## Plasmodium falciparum PF3D7_1133600 Uncharacterized protein

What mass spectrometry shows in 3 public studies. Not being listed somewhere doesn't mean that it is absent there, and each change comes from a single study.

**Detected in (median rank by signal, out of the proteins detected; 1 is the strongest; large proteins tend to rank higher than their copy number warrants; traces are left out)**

gametocytes — rank 1000 of 4300 (1 study)
cultured cells — rank 2100 of 3900 (2 studies, 1900 to 2400)
asexual blood stage (Plasmodium falciparum with Homo sapiens) — rank 2900 of 5900 (1 study)